Fiber-rich versus fiber-free diet: cecal metabolites in germ-free BALB/c mice

Germ-free BALB/c mice were fed either a fiber-rich or a fiber-free diet for 40 days, and cationic metabolites in cecal contents were compared by capillary electrophoresis–mass spectrometry. With no microbes present, differences reflect the diet itself and the host's response to it. The diets are separate formulations and may differ in protein source and other ingredients besides fiber.

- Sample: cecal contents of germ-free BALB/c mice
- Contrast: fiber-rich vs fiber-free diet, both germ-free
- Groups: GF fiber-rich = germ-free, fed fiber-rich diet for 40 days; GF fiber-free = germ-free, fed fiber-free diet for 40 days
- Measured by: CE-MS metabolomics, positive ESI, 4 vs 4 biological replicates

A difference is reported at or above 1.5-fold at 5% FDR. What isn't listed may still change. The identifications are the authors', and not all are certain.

Of 128 compounds compared, 32 were higher and 24 lower in “GF fiber-rich” than in “GF fiber-free”.

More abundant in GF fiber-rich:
- Anserine [23-fold, 4/4 agree]
- DOPA [22-fold, 4/4 agree]
- Trimethylamine N-oxide [20-fold, 4/4 agree]
- Hydroxyproline [11-fold, 4/4 agree]
- Guanine [10-fold, 4/4 agree]
- Creatinine [9.4-fold, 4/4 agree]
- Adenosine [6.3-fold, 4/4 agree]
- Ophthalmic acid [5.9-fold, 4/4 agree]
- Saccharopine [5.8-fold, 4/4 agree]
- Thymine [5-fold, 4/4 agree]
- Cadaverine [4.2-fold, 4/4 agree]
- 3-Methylhistidine [3.6-fold, 4/4 agree]
- beta-Alanine [3.5-fold, 4/4 agree]
- GABA [3.4-fold, 4/4 agree]
- 2-Aminoadipic acid [3.2-fold, 4/4 agree]
- 5-Hydroxyindoleacetic acid [3-fold, 4/4 agree]
- 5-Hydroxylysine [2.7-fold, 4/4 agree]
- Glucosamine [2.7-fold, 4/4 agree]
- Histamine [2.6-fold, 4/4 agree]
- Mannosamine [2.5-fold, 4/4 agree]
- N-Acetylhistidine [2-fold, 4/4 agree]
- 5-Methyl-2'-deoxycytidine [1.9-fold, 4/4 agree]
- N-Acetylglucosylamine [1.9-fold, 4/4 agree]
- Thymidine [1.8-fold, 4/4 agree]
- gamma-Butyrobetaine [1.8-fold, 4/4 agree]
- Thiamine [1.7-fold, 4/4 agree]

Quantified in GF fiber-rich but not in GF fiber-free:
- Octopine [4/4 replicates]
- Trigonelline [4/4 replicates]
- Glucosaminic acid [4/4 replicates]
- Pyridoxal [4/4 replicates]
- Pyridoxine [4/4 replicates]
- 1,3-Diaminopropane [4/4 replicates]

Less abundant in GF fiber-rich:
- 6-Aminohexanoic acid [4-fold, 4/4 agree]
- N-Acetylvaline [4-fold, 4/4 agree]
- 5'-Methylthioadenosine [3.6-fold, 4/4 agree]
- S-Adenosylmethionine [3.4-fold, 4/4 agree]
- Creatine [2.8-fold, 4/4 agree]
- Choline [2.8-fold, 4/4 agree]
- Uridine [2.8-fold, 4/4 agree]
- Hypotaurine [2.8-fold, 4/4 agree]
- Betaine aldehyde [2.5-fold, 3/3 agree]
- Taurine [2.4-fold, 4/4 agree]
- Glutamic acid [2.2-fold, 4/4 agree]
- Gly-Gly [2-fold, 4/4 agree]
- Homoserine [2-fold, 4/4 agree]
- N1-Acetylspermidine [2-fold, 4/4 agree]
- Xanthosine [2-fold, 4/4 agree]
- Inosine [1.9-fold, 4/4 agree]
- Cystine [1.9-fold, 4/4 agree]
- Urocanic acid [1.8-fold, 4/4 agree]
- Carnosine [1.8-fold, 3/3 agree]
- Isoleucine [1.8-fold, 4/4 agree]
- Guanosine [1.7-fold, 4/4 agree]
- Uracil [1.7-fold, 4/4 agree]
- Deoxycytidine [1.6-fold, 4/4 agree]
- Tyrosine [1.6-fold, 4/4 agree]

Several of the largest increases, anserine, trimethylamine N-oxide, hydroxyproline, creatinine and 3-methylhistidine, are compounds typical of animal-derived ingredients, so they likely reflect diet composition beyond fiber. Lower levels of choline, creatine, taurine and S-adenosylmethionine accompany the fiber-rich diet.